## VIT_14s0171g00430 Prohibitin, Vitis vinifera [F6I5L8]

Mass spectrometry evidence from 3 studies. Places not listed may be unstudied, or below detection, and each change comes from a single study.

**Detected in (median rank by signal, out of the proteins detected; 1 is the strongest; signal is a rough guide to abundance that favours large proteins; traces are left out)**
  leaf: rank 460 of 2900 (1 study)
  leaf (Vitis vinifera with Grapevine red blotch virus): rank 600 of 3000 (1 study)
  young leaf: rank 660 of 2400 (1 study)
  leaf petiole (Vitis vinifera with Grapevine red blotch virus): rank 890 of 4000 (1 study)
  leaf petiole: rank 880 of 3900 (1 study)
  young leaf (Vitis vinifera with Grapevine red blotch virus): rank 700 of 2400 (1 study)
  berry skin (Vitis vinifera with Vitis berlandieri with Vitis riparia): rank 610 of 1000 (1 study)
  berry mesocarp: rank 750 of 1400 (1 study)

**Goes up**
  berry mesocarp of Niagara Rosada grapevine; post-veraison vs veraison: 2.2× (n=3)

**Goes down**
  berry mesocarp of Niagara Rosada grapevine; veraison vs pre-veraison: 2× (n=3)